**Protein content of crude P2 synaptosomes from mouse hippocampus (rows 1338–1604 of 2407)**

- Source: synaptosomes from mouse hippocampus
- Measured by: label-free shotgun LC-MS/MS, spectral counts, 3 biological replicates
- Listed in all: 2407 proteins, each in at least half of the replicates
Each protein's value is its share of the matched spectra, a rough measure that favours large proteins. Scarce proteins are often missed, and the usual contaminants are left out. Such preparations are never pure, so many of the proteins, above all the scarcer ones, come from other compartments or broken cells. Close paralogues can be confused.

Heat shock-related 70 kDa protein 2 (Hspa2): 0.013%, detected in 2 of 3, annotated in: cytoplasm and cytoskeleton; Protein MTSS 2 (Mtss2): 0.013%, detected in 2 of 3, annotated in: cytoplasm and cell projection; Serine/threonine-protein phosphatase PP1-gamma catalytic subunit (Ppp1cc): 0.013%, annotated in: cytoplasm and nucleus; Caytaxin (Atcay): 0.013%, detected in 2 of 3, annotated in: cell projection and axon; UPF0606 protein KIAA1549 (Kiaa1549): 0.013%, detected in 2 of 3, annotated in: membrane and cell projection; ADP-ribosylation factor GTPase-activating protein 1 (Arfgap1): 0.013%, detected in 2 of 3, annotated in: cytoplasm and Golgi; Nuclear migration protein nudC (Nudc): 0.013%, detected in 2 of 3, annotated in: cytoplasm and cytoskeleton; Acid ceramidase (Asah1): 0.013%, detected in 2 of 3, annotated in: lysosome and secreted; 40-kDa huntingtin-associated protein (F8a1): 0.013%, detected in 2 of 3, annotated in: cytoplasm and nucleus; Thymosin beta-4 (Tmsb4x): 0.013%, detected in 2 of 3, annotated in: cytoplasm and cytoskeleton; Formin-2 (Fmn2): 0.013%, detected in 2 of 3, annotated in: cytoplasm and cytoskeleton; Homer protein homolog 3 (Homer3): 0.013%, detected in 2 of 3, annotated in: cytoplasm and postsynaptic density; Small ribosomal subunit protein eS7 (Rps7): 0.012%, detected in 2 of 3, annotated in: cytoplasm and cytoskeleton; Early endosome antigen 1 (Eea1): 0.012%, detected in 2 of 3, annotated in: cytoplasm and early endosome membrane; Thioredoxin domain-containing protein 5 (Txndc5): 0.012%, detected in 2 of 3, annotated in: endoplasmic reticulum; 182 kDa tankyrase-1-binding protein (Tnks1bp1): 0.012%, detected in 2 of 3, annotated in: nucleus and cytoplasm; Serotransferrin (Tf): 0.012%, detected in 2 of 3, annotated in: secreted; Glucose 1,6-bisphosphate synthase (Pgm2l1): 0.012%, annotated in: cytoplasm and cytosol.
Small COPII coat GTPase SAR1A (Sar1a): 0.012%, annotated in: endoplasmic reticulum and Golgi; Kv channel-interacting protein 4 (Kcnip4): 0.012%, annotated in: cell membrane and cytoplasm; Neuroligin-2 (Nlgn2): 0.012%, annotated in: cell membrane and postsynaptic cell membrane; Thioredoxin domain-containing protein 17 (Txndc17): 0.012%, annotated in: cytoplasm; Trafficking protein particle complex subunit 5 (Trappc5): 0.012%, annotated in: Golgi and endoplasmic reticulum; Ceramide synthase 1 (Cers1): 0.012%, detected in 2 of 3, annotated in: endoplasmic reticulum; Ras-related protein M-Ras (Mras): 0.012%, annotated in: cell membrane; Thioredoxin-related transmembrane protein 2 (Tmx2): 0.012%, annotated in: endoplasmic reticulum and mitochondrion; N-acetylneuraminate lyase (Npl): 0.012%, annotated in: cytoplasm; Glutaryl-CoA dehydrogenase, mitochondrial (Gcdh): 0.012%, annotated in: mitochondrion; Sarcolemmal membrane-associated protein (Slmap): 0.012%, annotated in: cell membrane and sarcolemma; Bifunctional glutamate/proline--tRNA ligase (Eprs1): 0.012%, annotated in: cytoplasm and cytosol; Transmembrane protein 163 (Tmem163): 0.012%, annotated in: cytoplasmic vesicle and secretory vesicle; cAMP-dependent protein kinase type II-alpha regulatory subunit (Prkar2a): 0.012%, annotated in: cytoplasm and cell membrane; Transmembrane protein 33 (Tmem33): 0.012%, annotated in: endoplasmic reticulum and melanosome; Gephyrin (Gphn): 0.012%, annotated in: postsynaptic cell membrane and cell membrane; Synaptotagmin-7 (Syt7): 0.012%, annotated in: cell membrane and presynaptic cell membrane; Dystrobrevin alpha (Dtna): 0.012%, annotated in: cytoplasm and synapse.
Phosphatidylinositol-binding clathrin assembly protein (Picalm): 0.012%, annotated in: cell membrane and membrane; Diphosphoinositol polyphosphate phosphohydrolase 1 (Nudt3): 0.012%, annotated in: cytoplasm and nucleus; Large ribosomal subunit protein uL29 (Rpl35): 0.012%, annotated in: cytoplasm; Small ribosomal subunit protein eS25 (Rps25): 0.012%, annotated in: cytoplasm; Vacuolar protein sorting-associated protein VTA1 homolog (Vta1): 0.012%, annotated in: cytoplasm and endosome membrane; CCA tRNA nucleotidyltransferase 1, mitochondrial (Trnt1): 0.012%, annotated in: mitochondrion and cytoplasm; Eukaryotic translation initiation factor 3 subunit M (Eif3m): 0.012%, annotated in: cytoplasm; AP-1 complex subunit sigma-1A (Ap1s1): 0.012%, annotated in: Golgi and cytoplasmic vesicle membrane; Protein NDRG3 (Ndrg3): 0.012%, detected in 2 of 3; LIM zinc-binding domain-containing Nebulette (Nebl): 0.012%, detected in 2 of 3, annotated in: cytoplasm; TBC1 domain family member 10B (Tbc1d10b): 0.012%, detected in 2 of 3, annotated in: cytoplasm; Iron-sulfur cluster assembly enzyme ISCU (Iscu): 0.012%, detected in 2 of 3, annotated in: mitochondrion; Neural cell adhesion molecule L1-like protein (Chl1): 0.012%, detected in 2 of 3, annotated in: cell membrane and secreted; Tripeptidyl-peptidase 1 (Tpp1): 0.012%, detected in 2 of 3, annotated in: lysosome and melanosome; Coxsackievirus and adenovirus receptor homolog (Cxadr): 0.012%, detected in 2 of 3, annotated in: cell membrane and basolateral cell membrane; Voltage-dependent L-type calcium channel subunit beta-1 (Cacnb1): 0.012%, detected in 2 of 3, annotated in: cell membrane and sarcolemma; Small ribosomal subunit protein mS26 (Mrps26): 0.012%, detected in 2 of 3, annotated in: mitochondrion; IQ motif and SEC7 domain-containing protein 2 (Iqsec2): 0.012%, detected in 2 of 3, annotated in: cytoplasm.
Multiple inositol polyphosphate phosphatase 1 (Minpp1): 0.012%, detected in 2 of 3, annotated in: endoplasmic reticulum and secreted; Trafficking protein particle complex subunit 3 (Trappc3): 0.012%, detected in 2 of 3, annotated in: Golgi and endoplasmic reticulum; Guanylate kinase (Guk1): 0.012%, detected in 2 of 3, annotated in: photoreceptor inner segment and cytoplasm; Exopolyphosphatase PRUNE1 (Prune1): 0.012%, annotated in: cytoplasm and nucleus; Bleomycin hydrolase (Blmh): 0.012%, annotated in: cytoplasm and cytoplasmic granule; ADP-ribosylation factor-like protein 6-interacting protein 1 (Arl6ip1): 0.012%, annotated in: endomembrane system and endoplasmic reticulum; AP-3 complex subunit delta-1 (Ap3d1): 0.012%, annotated in: cytoplasm and Golgi; Proteasome subunit beta type-1 (Psmb1): 0.011%, annotated in: cytoplasm and nucleus; Leucine-rich glioma-inactivated protein 1 (Lgi1): 0.011%, annotated in: secreted and synapse; CB1 cannabinoid receptor-interacting protein 1 (Cnrip1): 0.011%; Monoacylglycerol lipase ABHD6 (Abhd6): 0.011%, annotated in: late endosome membrane and lysosome; Large ribosomal subunit protein eL38 (Rpl38): 0.011%, annotated in: cytoplasm; Dynein light chain roadblock-type 1 (Dynlrb1): 0.011%, annotated in: cytoplasm and cytoskeleton; Calcium load-activated calcium channel (Tmco1): 0.011%, annotated in: endoplasmic reticulum and Golgi; Protein sel-1 homolog 1 (Sel1l): 0.011%, annotated in: endoplasmic reticulum; Phosphatidylglycerophosphatase and protein-tyrosine phosphatase 1 (Ptpmt1): 0.011%, annotated in: mitochondrion; Ras-related protein Rab-4B (Rab4b): 0.011%, annotated in: cell membrane and early endosome membrane; Cytochrome b (Mt-Cyb): 0.011%, annotated in: mitochondrion.
Disks large homolog 1 (Dlg1): 0.011%, annotated in: cell membrane and basolateral cell membrane; Striatin-interacting protein 1 (Strip1/Strip2): 0.011%, annotated in: cytoplasm; ATP synthase F(0) complex subunit k, mitochondrial (Atp5mk): 0.011%, annotated in: mitochondrion; Fatty acid-binding protein, heart (Fabp3): 0.011%, annotated in: cytoplasm; Proto-oncogene tyrosine-protein kinase Src (Src): 0.011%, annotated in: cell membrane and mitochondrion; Vesicle transport through interaction with t-SNAREs homolog 1A (Vti1a): 0.011%, annotated in: Golgi; Tumor protein D52 (Tpd52): 0.011%; Elongin-C (Eloc): 0.011%, annotated in: nucleus; Ubiquinone biosynthesis O-methyltransferase, mitochondrial (Coq3): 0.011%, annotated in: mitochondrion; Osteoclast-stimulating factor 1 (Ostf1): 0.011%, annotated in: cytoplasm; Ribonuclease inhibitor (Rnh1): 0.011%, annotated in: cytoplasm and nucleus; Protein CDV3 (Cdv3): 0.011%, detected in 2 of 3, annotated in: cytoplasm; [Pyruvate dehydrogenase [acetyl-transferring]]-phosphatase 1, mitochondrial (Pdp1): 0.011%, detected in 2 of 3, annotated in: mitochondrion; Tumor protein p53-inducible protein 11 (Trp53i11): 0.011%, detected in 2 of 3, annotated in: membrane; Ubiquitin-conjugating enzyme E2 K (Ube2k): 0.011%, detected in 2 of 3, annotated in: cytoplasm; Phospholipid transfer protein C2CD2L (C2cd2l): 0.011%, detected in 2 of 3, annotated in: endoplasmic reticulum and cell membrane; Protein NDRG4 (Ndrg4): 0.011%, detected in 2 of 3, annotated in: cytoplasm and cytosol; Voltage-dependent calcium channel subunit alpha-2/delta-2 (Cacna2d2): 0.011%, detected in 2 of 3, annotated in: membrane.
ADP-ribose pyrophosphatase, mitochondrial (Nudt9): 0.011%, detected in 2 of 3, annotated in: mitochondrion; Transportin-2 (Tnpo2): 0.011%, detected in 2 of 3, annotated in: cytoplasm and nucleus; BTB/POZ domain-containing protein 8 (Btbd8): 0.011%, detected in 2 of 3, annotated in: cell projection and axon; Single-stranded DNA-binding protein, mitochondrial (Ssbp1): 0.011%, detected in 2 of 3, annotated in: mitochondrion; ATP synthase F(0) complex subunit 8 (Mtatp8): 0.011%, detected in 2 of 3, annotated in: mitochondrion; Plexin-B2 (Plxnb2): 0.011%, detected in 2 of 3, annotated in: cell membrane; Peptidyl-prolyl cis-trans isomerase FKBP2 (Fkbp2): 0.011%, detected in 2 of 3, annotated in: endoplasmic reticulum; Leucine-rich repeat-containing protein 47 (Lrrc47): 0.011%, detected in 2 of 3; Large ribosomal subunit protein eL29 (Rpl29): 0.011%, detected in 2 of 3, annotated in: cytoplasm; Tetraspanin-7 (Tspan7): 0.011%, annotated in: membrane; Phosphatidate cytidylyltransferase 2 (Cds2): 0.011%, annotated in: endoplasmic reticulum; ER membrane protein complex subunit 3 (Emc3): 0.011%, annotated in: endoplasmic reticulum; ATP-dependent zinc metalloprotease YME1L1 (Yme1l1): 0.011%, annotated in: mitochondrion; Mitochondrial import inner membrane translocase subunit Tim8 B (Timm8b): 0.011%, annotated in: mitochondrion; Ragulator complex protein LAMTOR2 (Lamtor2): 0.011%, annotated in: late endosome membrane and lysosome; Inositol polyphosphate 1-phosphatase (Inpp1): 0.011%; Glutamate receptor ionotropic, NMDA 2B (Grin2b): 0.011%, annotated in: cell membrane and postsynaptic cell membrane; Serine/threonine-protein phosphatase 2A 55 kDa regulatory subunit B alpha isoform (Ppp2r2a/Ppp2r2b/Ppp2r2d): 0.011%.
Dolichyl-diphosphooligosaccharide--protein glycosyltransferase subunit DAD1 (Dad1): 0.011%, annotated in: endoplasmic reticulum; Ubiquitin-like-conjugating enzyme ATG3 (Atg3): 0.011%, annotated in: cytoplasm; Tyrosine--tRNA ligase, cytoplasmic (Yars1): 0.011%, annotated in: cytoplasm and nucleus; Probable arginine--tRNA ligase, mitochondrial (Rars2): 0.011%, annotated in: mitochondrion; Adapter molecule crk (Crk): 0.011%, annotated in: cytoplasm and cell membrane; MAGUK p55 subfamily member 3 (Mpp3): 0.011%, annotated in: apical cell membrane and cell membrane; Secretogranin-1 (Chgb): 0.011%, annotated in: secreted; 28 kDa heat- and acid-stable phosphoprotein (Pdap1): 0.011%; Frataxin, mitochondrial (Fxn): 0.011%, annotated in: mitochondrion and cytoplasm; Epimerase family protein SDR39U1 (Sdr39u1): 0.011%; NADH dehydrogenase [ubiquinone] 1 beta subcomplex subunit 2, mitochondrial (Ndufb2): 0.011%, annotated in: mitochondrion; Protein S100-A13 (S100a13): 0.011%, annotated in: cytoplasm and secreted; MARCKS-related protein (Marcksl1): 0.011%, annotated in: cytoplasm and cytoskeleton; IST1 homolog (Ist1): 0.011%, annotated in: cytoplasmic vesicle and cytoplasm; Essential MCU regulator, mitochondrial (Smdt1): 0.011%, annotated in: mitochondrion; Mitochondrial adenyl nucleotide antiporter SLC25A25 (Slc25a25): 0.011%, annotated in: mitochondrion; Barrier-to-autointegration factor (Banf1): 0.011%, annotated in: nucleus and chromosome; Coiled-coil-helix-coiled-coil-helix domain-containing protein 2 (Chchd2): 0.011%, annotated in: nucleus and mitochondrion.
Exonuclease 3'-5' domain-containing protein 2 (Exd2): 0.011%, annotated in: mitochondrion and nucleus; Glycolipid transfer protein (Gltp): 0.011%, annotated in: cytoplasm; Allograft inflammatory factor 1 (Aif1): 0.011%, annotated in: cytoplasm and cytoskeleton; Cytochrome c oxidase subunit 3 (mt-Co3): 0.01%, annotated in: mitochondrion; Cell adhesion molecule 4 (Cadm4): 0.01%, detected in 2 of 3, annotated in: membrane; Protein jagunal homolog 1 (Jagn1): 0.01%, annotated in: endoplasmic reticulum; Annexin A2 (Anxa2): 0.01%, annotated in: secreted and extracellular space; Syndetin (Vps50): 0.01%, detected in 2 of 3, annotated in: recycling endosome and membrane; Golgin subfamily A member 5 (Golga5): 0.01%, detected in 2 of 3, annotated in: Golgi; Uncharacterized protein C1orf198 homolog (Q8C3W1): 0.01%, detected in 2 of 3, annotated in: cytoplasm; Eukaryotic translation initiation factor 3 subunit J-A (Eif3j1/Eif3j2): 0.01%, detected in 2 of 3, annotated in: cytoplasm; Trophoblast glycoprotein (Tpbg): 0.01%, detected in 2 of 3, annotated in: cell membrane; 5'-3' exonuclease PLD3 (Pld3): 0.01%, detected in 2 of 3, annotated in: endoplasmic reticulum and lysosome; Protein phosphatase 1 regulatory subunit 12A (Ppp1r12a): 0.01%, detected in 2 of 3, annotated in: cytoplasm and cytoskeleton; Growth arrest-specific protein 7 (Gas7): 0.01%, detected in 2 of 3, annotated in: cytoplasm; Glutathione S-transferase omega-1 (Gsto1): 0.01%, detected in 2 of 3, annotated in: cytoplasm and cytosol; Lysosome membrane protein 2 (Scarb2): 0.01%, detected in 2 of 3, annotated in: lysosome; Centrosomal protein of 170 kDa (Cep170): 0.01%, detected in 2 of 3, annotated in: cytoplasm and cytoskeleton.
Synaptoporin (Synpr): 0.01%, detected in 2 of 3, annotated in: cytoplasmic vesicle and secretory vesicle; sn-1-specific diacylglycerol lipase ABHD11 (Abhd11): 0.01%, detected in 2 of 3, annotated in: mitochondrion; Protein FAM210A (Fam210a): 0.01%, detected in 2 of 3, annotated in: membrane and mitochondrion; Protein FAM3C (Fam3c): 0.01%, detected in 2 of 3, annotated in: secreted and cytoplasmic vesicle; Hypoxanthine-guanine phosphoribosyltransferase (Hprt1): 0.01%, detected in 2 of 3, annotated in: cytoplasm; Large ribosomal subunit protein eL31 (Rpl31): 0.01%, detected in 2 of 3, annotated in: cytoplasm; Golgi SNAP receptor complex member 2 (Gosr2): 0.01%, detected in 2 of 3, annotated in: Golgi and endoplasmic reticulum; Bridging integrator 2 (Bin2): 0.01%, detected in 2 of 3, annotated in: cytoplasm and cell projection; 26S proteasome non-ATPase regulatory subunit 7 (Psmd7): 0.01%, detected in 2 of 3; Signal recognition particle subunit SRP68 (Srp68): 0.01%, detected in 2 of 3, annotated in: cytoplasm and nucleus; Small ribosomal subunit protein uS14m (Mrps14): 0.01%, detected in 2 of 3, annotated in: mitochondrion; Cytochrome c oxidase assembly protein COX20, mitochondrial (Cox20): 0.01%, detected in 2 of 3, annotated in: mitochondrion; Protein phosphatase 1 regulatory subunit 12C (Ppp1r12c): 0.01%, detected in 2 of 3, annotated in: cytoplasm and cytoskeleton; Magnesium-dependent phosphatase 1 (Mdp1): 0.01%, detected in 2 of 3; Acyl-protein thioesterase 1 (Lypla1): 0.01%, detected in 2 of 3, annotated in: cytoplasm and cell membrane; AMP deaminase 2 (Ampd2): 0.01%; Synaptobrevin homolog YKT6 (Ykt6): 0.01%, annotated in: cytoplasm and cytosol; Proteasome subunit alpha type-2 (Psma2): 0.01%, annotated in: cytoplasm and nucleus.
Cytosolic 5'-nucleotidase 3A (Nt5c3a): 0.01%, annotated in: cytoplasm; Protein phosphatase 1E (Ppm1e): 0.01%, annotated in: nucleus and cytoplasm; Short-chain specific acyl-CoA dehydrogenase, mitochondrial (Acads): 0.01%, annotated in: mitochondrion; Sodium/calcium exchanger 1 (Slc8a1): 0.01%, annotated in: cell membrane; Large ribosomal subunit protein eL30 (Rpl30): 0.01%, annotated in: cytoplasm; Ephrin type-A receptor 4 (Epha4): 0.01%, annotated in: cell membrane and cell projection; Low molecular weight phosphotyrosine protein phosphatase (Acp1): 0.01%, annotated in: cytoplasm; Translocon-associated protein subunit alpha (Ssr1): 0.01%, annotated in: endoplasmic reticulum; Adhesion G protein-coupled receptor L1 (Adgrl1): 0.01%, annotated in: cell membrane and cell projection; Large ribosomal subunit protein uL4m (Mrpl4): 0.01%, annotated in: mitochondrion; Parvalbumin alpha (Pvalb): 0.01%; Junction plakoglobin (Jup): 0.0099%, detected in 2 of 3, annotated in: cell junction and adherens junction; Aquaporin-4 (Aqp4): 0.0099%, detected in 2 of 3, annotated in: cell membrane and basolateral cell membrane; Glutamyl-tRNA(Gln) amidotransferase subunit A, mitochondrial (Qrsl1): 0.0099%, annotated in: mitochondrion; Protein enabled homolog (Enah): 0.0099%, annotated in: cytoplasm and cytoskeleton; FUN14 domain-containing protein 1 (Fundc1): 0.0099%, annotated in: mitochondrion; ELMO domain-containing protein 1 (Elmod1): 0.0099%; Nucleoside diphosphate kinase 3 (Nme3): 0.0099%, annotated in: mitochondrion and cytoplasm.
Arginine-hydroxylase NDUFAF5, mitochondrial (Ndufaf5): 0.0099%, annotated in: mitochondrion; Tubulin-specific chaperone D (Tbcd): 0.0098%, annotated in: cell junction and tight junction; Coiled-coil domain-containing protein 177 (Ccdc177): 0.0098%, detected in 2 of 3; WD repeat-containing protein 1 (Wdr1): 0.0098%, detected in 2 of 3, annotated in: cytoplasm and cytoskeleton; Adaptin ear-binding coat-associated protein 1 (Necap1): 0.0098%, detected in 2 of 3, annotated in: cytoplasmic vesicle and clathrin-coated vesicle membrane; Protein canopy homolog 4 (Cnpy4): 0.0098%, detected in 2 of 3, annotated in: secreted; Protein shisa-6 (Shisa6): 0.0098%, detected in 2 of 3, annotated in: postsynaptic density membrane; Inositol-trisphosphate 3-kinase A (Itpka): 0.0098%, detected in 2 of 3, annotated in: cytoplasm and cytoskeleton; Kinesin-1 heavy chain (Kif5b): 0.0097%, detected in 2 of 3, annotated in: cytoplasm and cytoskeleton; Elongin-B (Elob): 0.0097%, detected in 2 of 3, annotated in: nucleus; Zinc finger C2HC domain-containing protein 1A (Zc2hc1a): 0.0097%, detected in 2 of 3; Testican-2 (Spock2): 0.0097%, detected in 2 of 3, annotated in: secreted and extracellular space; Aflatoxin B1 aldehyde reductase member 2 (Akr7a2): 0.0097%, detected in 2 of 3, annotated in: mitochondrion and Golgi; ADP-ribosylation factor-binding protein GGA3 (Gga3): 0.0097%, detected in 2 of 3, annotated in: Golgi and endosome membrane; Ras suppressor protein 1 (Rsu1): 0.0097%, detected in 2 of 3; Large ribosomal subunit protein uL24 (Rpl26): 0.0097%, detected in 2 of 3, annotated in: cytoplasm; Rab3 GTPase-activating protein catalytic subunit (Rab3gap1): 0.0097%, detected in 2 of 3, annotated in: cytoplasm and endoplasmic reticulum; Armadillo repeat-containing X-linked protein 3 (Armcx3): 0.0097%, detected in 2 of 3, annotated in: mitochondrion and cytoplasm.
Glypican-5 (Gpc5): 0.0097%, detected in 2 of 3, annotated in: cell membrane and secreted; Large ribosomal subunit protein bL9m (Mrpl9): 0.0097%, detected in 2 of 3, annotated in: mitochondrion; Small ribosomal subunit protein bS6m (Mrps6): 0.0097%, detected in 2 of 3, annotated in: mitochondrion; Aminoacyl tRNA synthase complex-interacting multifunctional protein 1 (Aimp1): 0.0097%, detected in 2 of 3, annotated in: nucleus and cytoplasm; Transmembrane protein 119 (Tmem119): 0.0097%, detected in 2 of 3, annotated in: cell membrane and cytoplasm; Small ribosomal subunit protein uS5 (Rps2): 0.0097%, detected in 2 of 3, annotated in: cytoplasm and nucleus; Capping protein, Arp2/3 and myosin-I linker protein 2 (Carmil2): 0.0097%, detected in 2 of 3, annotated in: cytoplasm and cytoskeleton; Calcium/calmodulin-dependent protein kinase type IV (Camk4): 0.0097%, detected in 2 of 3, annotated in: cytoplasm and nucleus; Probable leucine--tRNA ligase, mitochondrial (Lars2): 0.0097%, detected in 2 of 3, annotated in: mitochondrion; Protein tyrosine phosphatase type IVA 2 (Ptp4a2): 0.0097%, detected in 2 of 3, annotated in: cell membrane and early endosome; Actin nucleation-promoting factor WASL (Wasl): 0.0097%, detected in 2 of 3, annotated in: cytoplasm and cytoskeleton; Protein diaphanous homolog 1 (Diaph1): 0.0097%, detected in 2 of 3, annotated in: cell membrane and cell projection; HIG1 domain family member 2A (Higd2a): 0.0097%, detected in 2 of 3, annotated in: mitochondrion; Mitochondrial calcium uniporter regulator 1 (Mcur1): 0.0097%, detected in 2 of 3, annotated in: mitochondrion; Heme A synthase COX15 (Cox15): 0.0096%, annotated in: mitochondrion; EPM2A-interacting protein 1 (Epm2aip1): 0.0096%, annotated in: endoplasmic reticulum; Magnesium transporter MRS2 homolog, mitochondrial (Mrs2): 0.0096%, annotated in: mitochondrion; Glutamate receptor 3 (Gria3): 0.0095%, annotated in: cell membrane and postsynaptic cell membrane.
COP9 signalosome complex subunit 6 (Cops6): 0.0095%, annotated in: cytoplasm and nucleus; Importin-9 (Ipo9): 0.0095%, annotated in: cytoplasm and nucleus; Mitochondrial Rho GTPase 2 (Rhot2): 0.0095%, annotated in: mitochondrion; 3-oxoacyl-[acyl-carrier-protein] reductase (Cbr4): 0.0094%, annotated in: mitochondrion; Eukaryotic translation initiation factor 3 subunit F (Eif3f): 0.0093%, annotated in: cytoplasm; Transcription termination factor 2, mitochondrial (Mterf2): 0.0093%, annotated in: mitochondrion; FAD synthase (Flad1): 0.0093%, annotated in: cytoplasm; Tumor protein p63-regulated gene 1-like protein (Tprg1l): 0.0093%, annotated in: cytoplasmic vesicle and secretory vesicle; Gamma-aminobutyric acid receptor subunit alpha-1 (Gabra1): 0.0093%, annotated in: postsynaptic cell membrane and cell membrane; Sodium- and chloride-dependent GABA transporter 3 (Slc6a11): 0.0093%, annotated in: cell membrane; Neutral amino acid transporter A (Slc1a4): 0.0093%, annotated in: membrane and melanosome; DnaJ homolog subfamily C member 11 (Dnajc11): 0.0093%, annotated in: mitochondrion; Alpha-tubulin N-acetyltransferase 1 (Atat1): 0.0092%, annotated in: cytoplasm and membrane; Branched-chain-amino-acid aminotransferase, cytosolic (Bcat1): 0.0092%, annotated in: cytoplasm; Phytanoyl-CoA hydroxylase-interacting protein-like (Phyhipl): 0.0092%; Optic atrophy 3 protein homolog (Opa3): 0.0092%, annotated in: mitochondrion; Large ribosomal subunit protein bL21m (Mrpl21): 0.0092%, annotated in: mitochondrion; Large ribosomal subunit protein mL39 (Mrpl39): 0.0092%, annotated in: mitochondrion.
Ubiquitin carboxyl-terminal hydrolase 9X (Usp9x): 0.0092%, annotated in: cytoplasm and cytosol; Chaperone Ric-8A (Ric8a): 0.0092%, annotated in: cytoplasm and cell cortex; Sodium channel regulatory subunit beta-2 (Scn2b): 0.0091%, detected in 2 of 3, annotated in: cell membrane and cell projection; NADPH:adrenodoxin oxidoreductase, mitochondrial (Fdxr): 0.0091%, detected in 2 of 3, annotated in: mitochondrion; AP-1 complex subunit gamma-1 (Ap1g1): 0.0091%, detected in 2 of 3, annotated in: Golgi and cytoplasmic vesicle; 1-acyl-sn-glycerol-3-phosphate acyltransferase gamma (Agpat3): 0.0091%, detected in 2 of 3, annotated in: endoplasmic reticulum and nucleus; CDP-diacylglycerol--glycerol-3-phosphate 3-phosphatidyltransferase, mitochondrial (Pgs1): 0.0091%, detected in 2 of 3, annotated in: mitochondrion; Adhesion G protein-coupled receptor L3 (Adgrl3): 0.0091%, detected in 2 of 3, annotated in: cell membrane and postsynaptic cell membrane; Neural cell adhesion molecule 2 (Ncam2): 0.0091%, detected in 2 of 3, annotated in: cell membrane; Protein shisa-7 (Shisa7): 0.0091%, detected in 2 of 3, annotated in: postsynaptic density membrane; Thioredoxin-related transmembrane protein 4 (Tmx4): 0.0091%, detected in 2 of 3, annotated in: nucleus and endoplasmic reticulum; Annexin A11 (Anxa11): 0.0091%, detected in 2 of 3, annotated in: cytoplasm and melanosome; Stathmin-3 (Stmn3): 0.0091%, detected in 2 of 3, annotated in: Golgi and cell projection; Acetyl-coenzyme A synthetase 2-like, mitochondrial (Acss1): 0.0091%, detected in 2 of 3, annotated in: mitochondrion; Calpain small subunit 1 (Capns1): 0.0091%, detected in 2 of 3, annotated in: cytoplasm and cell membrane; Persulfide dioxygenase ETHE1, mitochondrial (Ethe1): 0.0091%, detected in 2 of 3, annotated in: cytoplasm and nucleus; Glutathione hydrolase 7 (Ggt7): 0.0091%, detected in 2 of 3, annotated in: membrane; Lysosome-associated membrane glycoprotein 1 (Lamp1): 0.009%, detected in 2 of 3, annotated in: lysosome and endosome membrane.
Thioredoxin-related transmembrane protein 1 (Tmx1): 0.009%, detected in 2 of 3, annotated in: endoplasmic reticulum and mitochondrion; Hematopoietic lineage cell-specific protein (Hcls1): 0.009%, detected in 2 of 3, annotated in: mitochondrion; Tumor necrosis factor alpha-induced protein 8 (Tnfaip8): 0.009%, detected in 2 of 3, annotated in: cytoplasm; Iron-sulfur cluster assembly 2 homolog, mitochondrial (Isca2): 0.009%, detected in 2 of 3, annotated in: mitochondrion; Lysophospholipid acyltransferase LPCAT4 (Lpcat4): 0.009%, detected in 2 of 3, annotated in: endoplasmic reticulum; RING finger protein 214 (Rnf214): 0.009%, detected in 2 of 3; eIF5-mimic protein 2 (Bzw1): 0.009%, detected in 2 of 3; WASH complex subunit 2 (Washc2): 0.009%, detected in 2 of 3, annotated in: early endosome membrane and cell membrane; Seizure 6-like protein 2 (Sez6l2): 0.009%, detected in 2 of 3, annotated in: cell membrane and endoplasmic reticulum; Actin-binding protein WASF2 (Wasf2): 0.009%, detected in 2 of 3, annotated in: cytoplasm and cytoskeleton; Small ribosomal subunit protein uS10 (Rps20): 0.009%, detected in 2 of 3, annotated in: cytoplasm; Haloacid dehalogenase-like hydrolase domain-containing 5 (Hdhd5): 0.009%, detected in 2 of 3; Reticulon-4 receptor-like 2 (Rtn4rl2): 0.009%, detected in 2 of 3, annotated in: cell membrane and membrane raft; Large ribosomal subunit protein eL28 (Rpl28): 0.009%, detected in 2 of 3, annotated in: cytoplasm; DnaJ homolog subfamily C member 30, mitochondrial (Dnajc30): 0.009%, detected in 2 of 3, annotated in: mitochondrion.